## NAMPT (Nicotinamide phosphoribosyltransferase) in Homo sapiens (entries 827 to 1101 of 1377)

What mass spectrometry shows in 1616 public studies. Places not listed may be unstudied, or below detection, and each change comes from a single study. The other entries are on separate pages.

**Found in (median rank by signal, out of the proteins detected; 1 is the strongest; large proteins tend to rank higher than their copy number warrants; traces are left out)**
- cortical neurons | rank 1100 of 2200 (1 study)
- iris | rank 1300 of 2800 (1 study)
- intrahepatic cholangiocarcinoma cell lines | rank 1200 of 2700 (1 study)
- bone marrow mesenchymal stromal cells | rank 1700 of 4800 (2 studies, 1200 to 2100)
- Huh-7 Lunet cells | rank 1300 of 2700 (1 study)
- iPSC-derived dopaminergic neurons | rank 2300 of 8800 (1 study)
- SiHa cells | rank 920 of 1400 (1 study)
- monocyte-derived dendritic cells | rank 1200 of 2100 (1 study)
- ML-2 cells | rank 2000 of 5800 (1 study)
- parietal cortex | rank 1600 of 3700 (1 study)
- occipital cortex | rank 1600 of 3800 (1 study)
- bile duct | rank 1800 of 4600 (1 study)
- diffuse intrinsic pontine glioma cells | rank 1400 of 2600 (1 study)
- kidney organoids | rank 1700 of 3800 (2 studies, 1300 to 2100)
- C3A cells | rank 1600 of 3400 (1 study)
- skin mast cells | rank 1500 of 2900 (1 study)
- MUTZ-3 cells | rank 1800 of 4200 (1 study)
- PEO1 cells | rank 2200 of 6300 (1 study)
- adipose tissue mast cells | rank 1500 of 3000 (1 study)
- Huh7 cells (Homo sapiens with Zika virus) | rank 1200 of 1800 (1 study)
- IMR-32 cells | rank 1600 of 3200 (1 study)
- dorsolateral prefrontal cortex | rank 1600 of 2800 (1 study)
- amniotic fluid cells | rank 1400 of 2200 (2 studies, 1200 to 1600)
- CD3+ T cells | rank 1600 of 3100 (1 study)
- NBL-S cells | rank 1900 of 3900 (1 study)
- intestine | rank 1500 of 2600 (1 study)
- thyroid | rank 1300 of 1900 (1 study)
- 2-cell embryo | rank 2400 of 6100 (1 study)
- cerebellum | rank 1900 of 3700 (5 studies, 1300 to 2100)
- ovary | rank 1900 of 3600 (2 studies, 1600 to 2200)
- trigeminal ganglion | rank 1500 of 2300 (1 study)
- blood platelets | rank 1900 of 3700 (2 studies, 1800 to 2000)
- motor cortex | rank 1700 of 3000 (1 study)
- temporal artery | rank 2100 of 4200 (1 study)
- intracellular in epithelial cells (Pseudomonas aeruginosa with Homo sapiens) | rank 2100 of 4200 (1 study)
- N/TERT-1 keratinocytes | rank 2800 of 6900 (1 study)
- platelets | rank 2000 of 3500 (3 studies, 1700 to 2000)
- mammary xenograft tumor (Homo sapiens with Mus musculus) | rank 3000 of 8100 (1 study)
- occipital artery | rank 2200 of 4200 (1 study)
- differentiated neurons | rank 2100 of 3200 (1 study)
- CA1 region of hippocampus | rank 2800 of 5300 (1 study)
- entorhinal cortex | rank 2700 of 4800 (1 study)
- iPSC-derived cardioids | rank 2700 of 4600 (1 study)
- RH36 cells | rank 2800 of 4300 (1 study)
- CHME3 cells | rank 2600 of 3800 (1 study)
- germinal vesicle oocytes | rank 3500 of 6000 (1 study)
- perirhinal cortex | rank 3300 of 4900 (1 study)

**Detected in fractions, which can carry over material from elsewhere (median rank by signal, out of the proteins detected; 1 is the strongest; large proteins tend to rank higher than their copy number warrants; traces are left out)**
- MHCC97L cells, extracellular vesicles | rank 8 of 1500 (1 study)
- H3255 cells, culture medium | rank 13 of 840 (1 study)
- MHCCLM3 cells, extracellular vesicles | rank 24 of 1500 (1 study)
- MHCC97L cells, culture medium | rank 29 of 1100 (1 study)
- L363 cells, cell surface | rank 50 of 3000 (1 study)
- HS-5 cells, culture medium | rank 43 of 1900 (1 study)
- pancreatic ductal adenocarcinoma cells, secretome | rank 67 of 3100 (1 study)
- RPMI 8226 cells, cell surface | rank 76 of 2900 (2 studies, 61 to 91)
- MDA-MB-231 cells, culture medium | rank 69 of 2300 (4 studies, 53 to 130)
- circulating angiogenic cells, culture medium | rank 49 of 1100 (1 study)
- SHEP21N cells, membranes | rank 84 of 3200 (1 study)
- brain microvessels, microvessels | rank 60 of 1600 (1 study)
- MDA-MB-231 cells, cytosol | rank 120 of 4200 (1 study)
- MIA PaCa-2 cells, soluble fraction | rank 87 of 2000 (1 study)
- OE21 cells, culture medium | rank 68 of 1200 (1 study)
- ARH-77 cells, cell surface | rank 100 of 2500 (1 study)
- MT-2 cells, culture medium (Homo sapiens with human T-lymphotropic virus 1) | rank 60 of 830 (1 study)
- H1975 cells, culture medium | rank 77 of 1200 (1 study)
- naive pluripotent stem cells, chromatin | rank 170 of 5600 (1 study)
- fibroblasts, cytosol (Homo sapiens with Murine respirovirus) | rank 180 of 5900 (1 study)
- fibroblasts, cytosol | rank 200 of 6100 (1 study)
- U-87 MG cells, extracellular vesicles | rank 39 of 210 (1 study)
- MDA-MB-231 cells, sheddome supernatant | rank 120 of 2100 (1 study)
- cardiac progenitor cells, extracellular vesicles | rank 88 of 1100 (1 study)
- glioblastoma cells, culture medium | rank 140 of 2300 (2 studies, 120 to 150)
- H2228 cells, culture medium | rank 100 of 1300 (1 study)
- engineered vascular tissue, soluble extract | rank 260 of 8100 (1 study)
- engineered vascular tissue, ECM-enriched extract (guanidine) | rank 260 of 7800 (1 study)
- neutrophils, cytosol | rank 94 of 980 (2 studies, 91 to 97)
- pancreatic cancer cell lines, cell surface | rank 180 of 3600 (1 study)
- HepaRG cells, culture medium | rank 84 of 640 (1 study)
- ascites, extracellular vesicles | rank 130 of 1500 (1 study)
- lung cancer cell lines, culture medium | rank 220 of 4100 (1 study)
- RT4 cells, amyloid fraction | rank 140 of 1300 (1 study)
- brain microvascular endothelial cells, extracellular vesicles | rank 180 of 2200 (2 studies, 150 to 220)
- adipose-derived mesenchymal stromal cells, culture medium | rank 250 of 3700 (2 studies, 100 to 390)
- BxPC-3 cells, extracellular vesicles (Homo sapiens with Rattus norvegicus) | rank 130 of 960 (1 study)
- DiFi cells, extracellular nanoparticles | rank 150 of 1300 (1 study)
- MDA-MB-468 cells, culture medium | rank 210 of 2400 (1 study)
- MIA PaCa-2 cells, culture medium | rank 210 of 2500 (3 studies, 180 to 380)
- trophectoderm stem cells, extracellular vesicles | rank 210 of 2300 (1 study)
- DiFi cells, supermeres | rank 150 of 1100 (2 studies, 140 to 150)
- A549 cells, culture medium | rank 240 of 2900 (2 studies, 180 to 300)
- spinal microtissues, culture medium | rank 130 of 830 (1 study)
- PLB-985 cells, extracellular vesicles | rank 180 of 1500 (1 study)
- PLB-985 cells, extracellular vesicles (Homo sapiens with Aspergillus fumigatus) | rank 180 of 1500 (1 study)
- LN-308 cells, culture medium | rank 150 of 1100 (1 study)
- bronchial epithelial cells, mucus | rank 300 of 4000 (1 study)
- MDA-MB-231 cells, extracellular vesicles | rank 180 of 1500 (4 studies, 92 to 520)
- cerebellum, extracellular matrix | rank 96 of 390 (1 study)
- pancreatic stellate cells, cell surface | rank 200 of 1800 (1 study)
- AGS cells, extracellular vesicles (Homo sapiens with Helicobacter pylori) | rank 200 of 1600 (1 study)
- nasal epithelial cells, mucus | rank 310 of 4000 (1 study)
- SW480 cells, culture medium | rank 300 of 3700 (2 studies, 220 to 380)
- H1703 cells, culture medium | rank 160 of 1100 (1 study)
- HNSCC cell lines, culture medium | rank 270 of 3000 (1 study)
- brain, sarkosyl-insoluble fraction | rank 250 of 2500 (1 study)
- spinal cord, synaptoneurosomes | rank 380 of 5500 (1 study)
- EBV B lymphoblastoid cells, cell surface | rank 270 of 2700 (1 study)
- HEK293 cells, cytosol | rank 310 of 3500 (1 study)
- BxPC-3 cells, extracellular vesicles | rank 130 of 650 (1 study)
- seminal plasma, extracellular vesicles | rank 250 of 2200 (1 study)
- prefrontal cortex, extracellular matrix | rank 100 of 350 (1 study)
- A549 cells, late endosomes (Homo sapiens with Influenza A virus) | rank 460 of 7200 (1 study)
- HUVEC, culture medium | rank 300 of 3100 (1 study)
- cancer-associated fibroblasts, culture medium | rank 350 of 4100 (1 study)
- HEK293 cells, polysome fractions 9-10 | rank 300 of 2900 (1 study)
- HaCaT cells, culture medium | rank 190 of 1100 (1 study)
- MCF7 cells, extracellular vesicles | rank 300 of 2600 (1 study)
- colorectal cancer cell lines, culture medium | rank 370 of 4100 (1 study)
- RKO cells, culture medium | rank 280 of 2200 (1 study)
- pancreatic cancer cell lines, culture medium | rank 320 of 2900 (2 studies, 210 to 430)
- HCT116 cells, cytoplasm | rank 320 of 3000 (2 studies, 260 to 390)
- wound fluid, peptide fraction (<30 kDa filtrate) | rank 170 of 840 (1 study)
- cerebral cortex, microvessels | rank 460 of 6100 (1 study)
- A549 cells, early endosomes (Homo sapiens with Influenza A virus) | rank 510 of 7400 (1 study)
- JEG-3 cells, extracellular vesicles | rank 240 of 1600 (1 study)
- HEK293 cells, soluble fraction | rank 400 of 4300 (1 study)
- SU-DHL-5 cells, chromatin | rank 360 of 3400 (1 study)
- LS1034 cells, culture medium | rank 470 of 5700 (1 study)
- MEG-01 cells, secretome | rank 300 of 2300 (1 study)
- K562 cells, NP-40-soluble fraction | rank 460 of 5400 (1 study)
- HCC4011 cells, culture medium | rank 180 of 850 (1 study)
- HCC4006 cells, culture medium | rank 180 of 850 (1 study)
- aortic valve, extracellular vesicles | rank 190 of 900 (1 study)
- HCT116 cells, culture medium | rank 310 of 2400 (2 studies, 220 to 410)
- vascular smooth muscle cells, extracellular vesicles | rank 400 of 3900 (1 study)
- PANC-1 cells, culture medium | rank 340 of 2800 (1 study)
- fibroblasts, culture medium | rank 240 of 1300 (1 study)
- BEL-1 cells, cell surface | rank 310 of 2300 (1 study)
- appendix, lysosome-enriched fraction | rank 310 of 2100 (1 study)
- saliva, extracellular vesicles | rank 220 of 1100 (1 study)
- leukocyte- and platelet-rich fibrin, culture medium | rank 200 of 900 (1 study)
- AMO-1 cells, cell surface | rank 350 of 2600 (3 studies, 210 to 370)
- Caco-2 cells, culture medium | rank 310 of 2100 (2 studies, 310 to 320)
- MM.1S cells, cell surface | rank 370 of 2900 (1 study)
- cerebral cortex, sarkosyl-insoluble fraction | rank 300 of 1800 (1 study)
- SEM cells, cell surface | rank 350 of 2400 (1 study)
- AGS cells, extracellular vesicles | rank 280 of 1400 (1 study)
- SW480 cells, extracellular vesicles | rank 300 of 1600 (2 studies, 270 to 340)
- foreskin fibroblasts, cytoplasm | rank 590 of 5900 (1 study)
- PANC-1 cells, extracellular vesicles | rank 390 of 2500 (1 study)
- HPDE cells, culture medium | rank 340 of 2000 (1 study)
- K562 cells, lysosomal insoluble fraction | rank 470 of 3600 (1 study)
- retinal pigment epithelium, mitochondria-enriched fraction | rank 500 of 4100 (1 study)
- frontal cortex, sarkosyl-insoluble fraction | rank 360 of 2100 (1 study)
- A431 cells, culture medium | rank 270 of 1100 (1 study)
- JEG-3 cells, extracellular vesicles (Homo sapiens with Zika virus) | rank 320 of 1600 (1 study)
- KOPN-8 cells, cell surface | rank 380 of 2100 (1 study)
- neuroblastoma xenograft, plasma membrane | rank 560 of 4500 (1 study)
- HCC4018 cells, culture medium | rank 320 of 1500 (1 study)
- THP-1 macrophages, culture medium | rank 290 of 1200 (1 study)
- HBEC34-KT cells, culture medium | rank 600 of 5000 (1 study)
- HEK293F cells, cytosol | rank 460 of 2900 (1 study)
- bronchoalveolar lavage fluid, depleted of abundant proteins | rank 350 of 1700 (1 study)
- TOM-1 cells, cell surface | rank 420 of 2300 (1 study)
- COLO 205 cells, culture medium | rank 420 of 2200 (1 study)
- H522 cells, culture medium | rank 310 of 1300 (1 study)
- BxPC-3 cells, culture medium | rank 450 of 2600 (1 study)
- HT-29 cells, extracellular vesicles | rank 440 of 2300 (1 study)
- HEK293 cells, mitochondria | rank 650 of 5200 (2 studies, 560 to 740)
- 3D bone model, culture medium | rank 430 of 2300 (1 study)
- H1299 cells, nuclear inclusions | rank 530 of 3300 (1 study)
- HT-29 cells, culture medium | rank 430 of 2200 (1 study)
- trophectoderm stem cells, nanovesicles | rank 420 of 2100 (1 study)
- Huh7 cells, culture medium | rank 350 of 1400 (1 study)
- BEAS-2B cells, cytoplasm | rank 580 of 3800 (1 study)
- stomach, ultrafiltrate below 10 kDa | rank 390 of 1700 (1 study)
- REH cells, cell surface | rank 460 of 2300 (1 study)
- adipocytes, culture medium | rank 380 of 1600 (1 study)
- Expi293F cells, extracellular vesicles | rank 520 of 2900 (1 study)
- cerebral cortex, insoluble fraction | rank 340 of 1200 (1 study)
- RS4;11 cells, cell surface | rank 520 of 2600 (1 study)
- 16HBE14o- cells, extracellular vesicles | rank 340 of 1200 (1 study)
- LNCaP cells, extracellular vesicles | rank 630 of 3800 (1 study)
- T128 cells, cell surface | rank 540 of 2800 (1 study)
- HEK293F cells, cytoplasm | rank 780 of 5700 (1 study)
- NCI-H2081 cells, culture medium | rank 390 of 1400 (1 study)
- SiHa cells, cytoplasm | rank 480 of 2200 (1 study)
- U937 cells, culture medium | rank 480 of 2100 (1 study)
- COLO 205 cells, extracellular vesicles | rank 480 of 2100 (1 study)
- breast cancer cell lines, culture medium | rank 400 of 1500 (1 study)
- keratinocytes, culture medium | rank 430 of 1600 (1 study)
- SUP-B15 cells, cell surface | rank 520 of 2300 (1 study)
- LoVo cells, extracellular vesicles | rank 480 of 2000 (1 study)
- umbilical vein endothelial cells, mitochondria (Homo sapiens with Acinetobacter baumannii) | rank 550 of 2600 (1 study)
- PANC-1 cells, cell surface | rank 420 of 1400 (1 study)
- iPSC-derived astrocytes, culture medium | rank 620 of 3100 (1 study)
- BV-173 cells, cell surface | rank 560 of 2500 (1 study)
- MCF10A cells, extracellular vesicles | rank 500 of 2100 (1 study)
- retina, lysis buffer extract | rank 750 of 4400 (1 study)
- HCT116 cells, extracellular vesicles | rank 480 of 1800 (1 study)
- 16HBE14o- cells, microvesicles | rank 700 of 3800 (1 study)
- LoVo cells, culture medium | rank 520 of 2100 (1 study)
- HEK293 cells, culture medium | rank 580 of 2500 (1 study)
- NCI-H358 tumoroids, extracellular matrix extract | rank 580 of 2500 (1 study)
- WI-26 fibroblasts, culture medium | rank 540 of 2000 (1 study)
- 16HBE14o- cells, microvesicles (Homo sapiens with Mycobacteroides abscessus) | rank 830 of 4500 (1 study)
- PC-3 cells, extracellular vesicles | rank 750 of 3600 (1 study)
- Huh7 cells, cytoplasm | rank 950 of 5700 (1 study)
- KM12L4a cells, culture medium | rank 660 of 2700 (1 study)
- C-33 A cells, cytoplasm | rank 610 of 2300 (1 study)
- MDA-MB-231 cells, membranes | rank 890 of 4300 (1 study)
- plasma cells, cell surface | rank 810 of 3500 (1 study)
- virions (Human betaherpesvirus 5 with Homo sapiens) | rank 740 of 2800 (1 study)
- IMR-90 cells, soluble fraction | rank 1200 of 7100 (1 study)
- iPSC-derived astrocytes, extracellular vesicles | rank 740 of 2700 (1 study)
- angular gyrus, sarkosyl-insoluble fraction | rank 1300 of 7500 (1 study)
- myotubes, culture medium | rank 740 of 2500 (1 study)
- Jurkat cells, extracellular vesicles | rank 960 of 4100 (2 studies, 940 to 970)
- hippocampus, lysis buffer extract | rank 1000 of 4300 (1 study)
- HCT116 cells, nucleus | rank 910 of 3500 (1 study)
- cerebral cortex, synaptoneurosomes | rank 1100 of 5400 (1 study)
- N/TERT keratinocytes, cell surface | rank 820 of 2800 (1 study)
- liver, microsomes | rank 960 of 3800 (1 study)
- IMR-90 cells, insoluble fraction | rank 1400 of 7300 (1 study)
- metastatic melanoma tissue, extracellular vesicles | rank 1300 of 6000 (1 study)
- HCT116 cells, membranes | rank 1100 of 3800 (1 study)
- HEK293T cells, extracellular vesicles | rank 1100 of 4200 (1 study)
- MDA-MB-231 cells, nucleus | rank 1200 of 4600 (1 study)
- brain white matter, myelin | rank 1200 of 4600 (1 study)
- IMR-5 cells, plasma membrane | rank 1200 of 4500 (1 study)
- colorectal cancer organoids, culture medium | rank 1100 of 3700 (1 study)
- HEK293T cells, microsomes | rank 1500 of 6400 (1 study)
- fibroblasts, organelles (Homo sapiens with Murine respirovirus) | rank 1500 of 6700 (1 study)
- LAPC-4 cells, extracellular vesicles | rank 1400 of 5600 (1 study)
- BLaER1 cells, chromatin | rank 1300 of 4800 (1 study)
- retina, RIPA buffer extract | rank 1300 of 4600 (1 study)
- fibroblasts, nucleus (Homo sapiens with Murine respirovirus) | rank 1600 of 6600 (1 study)
- fibroblasts, nucleus | rank 1700 of 6600 (1 study)
- NGP cells, plasma membrane | rank 1600 of 5500 (1 study)
- fibroblasts, organelles | rank 2000 of 6700 (1 study)

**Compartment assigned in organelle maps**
- cytosol | U2OS cells, NCI-H2009 cells, HEK293 cells, SGBS adipocytes, SGBS preadipocytes, THP-1 cells, iNeurons, HaCaT cells, A549 cells

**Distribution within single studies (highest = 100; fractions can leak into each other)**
- pleura cancer cell lines 100, thyroid cancer cells 67, kidney cancer cell lines 45, skin cancer cell lines 43, down to bone cancer cell lines 15
- ABC-1 cells 100, RERF-LC-KJ cells 8, PC-3 cells 7
- BT-549 cells 100, HCC1954 cells 65, SK-BR-3 cells 46, HCC70 cells 45, down to LCC2 cells 30
- SUM149PT cells 100, BT-20 cells 74, HCC1143 cells 50, HCC38 cells 49, down to CAL-51 cells 39
- MDA-MB-231 cells 100, BT-549 cells 83, SUM185PE cells 37, MDA-MB-468 cells 36, down to MDA-MB-453 cells 23
- induced pluripotent stem cells 100, neural progenitor cells 38, cortical neurons 34
- hepatocytes 100, liver sinusoidal endothelial cells 53, Kupffer cells 45, hepatic stellate cells 14
- RKO cells 100, HT-29 cells 90, induced pluripotent stem cells 55
- A-498 cells 100, ECRF24 cells 13, ACHN cells 10, Caki-2 cells 8, down to Caki-1 cells 4
- SD-1 cells 100, PLB-985 cells 75, PL-21 cells 49, ME-1 cells 44, down to ML-2 cells 10
- SK-MEL-3 cells 100, G-361 cells 34, RPMI-7951 cells 32, SH-4 cells 22, down to A375 cells 15
- COG-LL-356h cells 100, CCRF-SB cells 91, TANOUE cells 71, MN-60 cells 61, down to COG-LL-394h cells 28
- SU.86.86 cells 100, TT cells 79, COR-L24 cells 71, KYSE-270 cells 23
- Hs 766T cells 100, PL45 cells 57, MIA PaCa-2 cells 48, AsPC-1 cells 19
- HUVEC 100, iPSC-derived endothelial cells 21, induced pluripotent stem cells 10
- fractions of trophectoderm stem cells: whole 100, extracellular vesicles 78, nanovesicles 13
- SK-N-AS cells 100, CAL-33 cells 54, HEK293T cells 38, Jurkat cells 33
- stromal vascular fraction 100, white adipose tissue 54, adipocytes 47
- HuH-1 cells 100, SNU-387 cells 54, PLC/PRF/5 cells 37, Huh7 cells 18, down to Hep3B cells 11
- NCI-H1975 cells 100, A431 cells 51, K562 cells 39, MCF7 cells 32, down to NCI-H2030 cells 18
- U266 cells extracellular vesicles 100, MM.1S cells extracellular vesicles 69, H929 cells extracellular vesicles 5
- MIA PaCa-2 cells 100, SW1990 cells 80, Panc 10.05 cells 78, HPAC cells 59, down to AsPC-1 cells 49
- HuH-1 cells 100, SNU-387 cells 53, PLC/PRF/5 cells 37, Huh7 cells 18, down to Hep3B cells 11
- NCI-H1437 cells culture medium 100, NCI-H1975 cells culture medium 52, NCI-H23 cells culture medium 16
- GIN8 cells membranes 100, GIN31 cells membranes 97, GIN28 cells membranes 81, astrocytes membranes 35
- PANC-1 cells 100, PANC-1 and stellate cell co-culture 61, pancreatic stellate cells 24
- PANC-1 cells 100, PANC-1 and stellate cell co-culture 97, pancreatic stellate cells 10
- CaOV3 cells 100, OVSAHO cells 92, JHOC-5 cells 67, IGROV1 cells 61, down to SK-OV-3 cells 35
- gastric tumor stroma 100, gastric tumor tissue 36, gastric tumor tissue immune cells 23
- fractions of neural stem cells: whole 100, cytosol 100, nucleus 20
- K562 cells 100, MOLM-16 cells 86, NOMO-1 cells 24
- BT-549 cells 100, MDA-MB-231 cells 33, MCF10A cells 14
- fractions of MDA-MB-231 cells: small extracellular vesicles 100, motile vesicles 38, large extracellular vesicles 33, blebbisomes 30

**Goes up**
- CR-1-31-B (10 nM, 36 h) vs DMSO — BRAF-inhibitor-resistant human A375R melanoma cells selected with PLX4032 — 1.9-fold (n=4)
- BRAF-inhibitor-resistant A375R vs parental A375, both DMSO-treated — BRAF-inhibitor-resistant human A375R melanoma cells selected with PLX4032 vs human A375 melanoma cells — 2.2-fold (n=4)